Small molecules in raw beef chuck roast (Bos taurus) by LC-MS/MS

A piece of raw boneless beef chuck roast, a cut of cattle shoulder muscle, was extracted with ethanol and analysed by reversed-phase liquid chromatography with tandem mass spectrometry in positive ion mode. Compounds were named by matching their fragment spectra against public spectral libraries, so the list covers only the molecules that ionise well and have reference spectra.

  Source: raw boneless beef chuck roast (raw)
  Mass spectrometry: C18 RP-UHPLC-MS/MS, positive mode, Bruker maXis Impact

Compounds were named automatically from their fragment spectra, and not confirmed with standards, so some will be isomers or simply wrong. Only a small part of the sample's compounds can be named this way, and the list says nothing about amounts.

  Anserine
  Asp-Phe
  Carnosine
  Phenylalanine
  Tryptophan
  Tyrosine
  Tyrosyl-proline
  Valylproline

Carnosine and anserine are histidine-containing dipeptides that are abundant in vertebrate skeletal muscle, where they act as pH buffers and antioxidants. The short dipeptides such as tyrosyl-proline and valylproline probably come from the breakdown of muscle proteins.